**QPCT, Glutaminyl-peptide cyclotransferase in Equus caballus**

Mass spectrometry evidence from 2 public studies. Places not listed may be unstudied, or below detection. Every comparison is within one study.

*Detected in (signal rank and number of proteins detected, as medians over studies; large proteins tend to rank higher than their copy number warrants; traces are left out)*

seminal plasma | #150 of 550 (1 study)
common digital extensor tendon | #700 of 3800 (1 study)
superficial digital flexor tendon | #890 of 4600 (1 study)
deep digital flexor tendon | #1900 of 3900 (1 study)

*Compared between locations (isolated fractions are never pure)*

deep digital flexor tendon vs common digital extensor tendon, in Equus caballus: 1.6× lower (n=19)